Arabidopsis thaliana PAA2 (Proteasome subunit alpha type-6-B)

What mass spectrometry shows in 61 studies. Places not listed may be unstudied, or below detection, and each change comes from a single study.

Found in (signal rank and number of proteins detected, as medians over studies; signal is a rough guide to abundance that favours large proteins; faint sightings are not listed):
- cell suspension culture; #490 of 4800 (1 study)
- seed; #690 of 4600 (2 studies, 650 to 730)
- leaf epidermis; #690 of 3700 (1 study)
- seedling; #760 of 3800 (18 studies, middle half 680 to 1000)
- leaf epidermis (Arabidopsis thaliana with Fusarium graminearum); #740 of 3600 (1 study)
- embryo; #590 of 1900 (1 study)
- seedling (Arabidopsis thaliana with Actinacidiphila bryophytorum); #680 of 2400 (1 study)
- dry seed; #770 of 2800 (1 study)
- seedling (Arabidopsis thaliana with Actinacidiphila cocklensis); #760 of 2400 (1 study)
- rosette; #960 of 3800 (3 studies, 940 to 1200)
- root; #1200 of 4800 (7 studies, 230 to 1900)
- whole plant; #1200 of 4600 (5 studies, 840 to 5300)
- shoot; #1400 of 4400 (5 studies, 480 to 2000)
- leaf; #1200 of 2600 (9 studies, middle half 610 to 1400)
- mature pollen; #1400 of 3700 (1 study)

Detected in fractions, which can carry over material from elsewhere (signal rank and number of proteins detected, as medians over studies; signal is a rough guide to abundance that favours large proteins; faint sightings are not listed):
- hypocotyl, cytosol; #330 of 2900 (1 study)
- leaf apoplast, apoplastic fluid; #350 of 1800 (1 study)
- leaf apoplast, apoplastic fluid (Arabidopsis thaliana with Albugo laibachii); #380 of 2000 (1 study)
- leaf, cell wall; #440 of 2300 (1 study)
- cell suspension culture, soluble fraction; #720 of 6000 (1 study)
- leaf apoplast, apoplastic fluid (Arabidopsis thaliana with Albugo candida); #440 of 2000 (1 study)
- shoot, thylakoids; #600 of 2600 (1 study)
- seed, polysomes; #930 of 5300 (1 study)
- leaf, membranes; #700 of 2600 (1 study)
- seed, monosomes; #1300 of 6300 (1 study)

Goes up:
- Cvi-0 vs Col-0, imbibed seeds, monosomal fraction — seeds of Arabidopsis thaliana accession Cvi-0 vs seeds of Arabidopsis thaliana accession Col-0 — 2.5-fold (n=3)
- gun1-101 clpc1 double mutant (20 days) vs wild type (11 days) — seedlings of Arabidopsis thaliana Col-0 — 2-fold (n=3)
- lincomycin vs untreated, in Col-0 — 6-day-old Arabidopsis thaliana Col-0 seedlings — 1.7-fold (n=3)
- nitrogen starvation vs control with nitrogen, in atg5 knockout — Arabidopsis thaliana plants — 1.6-fold (n=4)

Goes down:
- cold (5 °C, 7 days) in the dark vs 20 °C at standard light, both with dexamethasone — leaves of hydroponically grown Arabidopsis thaliana plants carrying dexamethasone-inducible Agrobacterium ipt (DEX:IPT) — 2.3-fold
- pNHP2 line vs wild type — leaves of 28-day-old Arabidopsis thaliana plants — 1.5-fold (n=3)
- rve4/6/8 mutant vs wild type, both at ZT0 — rosettes of Arabidopsis thaliana plants — 2.1-fold (n=3)
- rve4/6/8 mutant vs wild type, both at ZT12 — rosettes of Arabidopsis thaliana plants — 2.3-fold (n=4)

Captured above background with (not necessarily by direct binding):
- PAG1 pull-down vs untagged Col-0 control, both without ATP — affinity purifications from Arabidopsis thaliana seedlings — 890-fold (n=3)
- RPT4a pull-down vs untagged Col-0 control, both without ATP — affinity purifications from Arabidopsis thaliana seedlings — 51-fold (n=3)
- RPT4b pull-down vs untagged Col-0 control, both without ATP — affinity purifications from Arabidopsis thaliana seedlings — 32-fold (n=3)
- PAG1 pull-down vs untagged Col-0 control, both with ATP — affinity purifications from Arabidopsis thaliana seedlings — 350-fold (n=3)
- RPT4a pull-down vs untagged Col-0 control, both with ATP — affinity purifications from Arabidopsis thaliana seedlings — 160-fold (n=3)
- 3HA-FBW2 pull-down vs Col-0 control — anti-HA immunoprecipitates from Arabidopsis thaliana seedlings — quantified only in FBW2 bait (n=4)
- 3HA-FBW2 pull-down in ago1-27 mutant vs Col-0 control — anti-HA immunoprecipitates from Arabidopsis thaliana seedlings — quantified only in FBW2 in ago1-27 (n=4)

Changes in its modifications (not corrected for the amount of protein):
- K74 ubiquitination (K-ε-GG) (O81147): dexamethasone (10 µM, 6 h, VND7 induction) vs mock, in VND7-VP16-GR line — 10-day-old Arabidopsis thaliana seedlings — 2.1-fold lower (n=4)